A1BG Alpha-1-B glycoprotein in Felis catus [A0ABI8APP3]

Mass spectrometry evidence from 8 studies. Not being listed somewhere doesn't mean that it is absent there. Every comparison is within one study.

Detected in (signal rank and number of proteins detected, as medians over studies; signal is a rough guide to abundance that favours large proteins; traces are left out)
* urine	no. 2 of 200 (1 study)
* connective tissue	no. 15 of 1800 (1 study)
* blood serum	no. 14 of 860 (2 studies, 9 to 20)
* adipose tissue	no. 23 of 350 (1 study)
* blood	no. 24 of 55 (1 study)
* renal medulla	no. 190 of 2400 (1 study)
* skeletal muscle	no. 200 of 2100 (1 study)
* oocytes	no. 330 of 3200 (1 study)
* renal cortex	no. 520 of 2600 (1 study)
* brain	no. 590 of 1300 (1 study)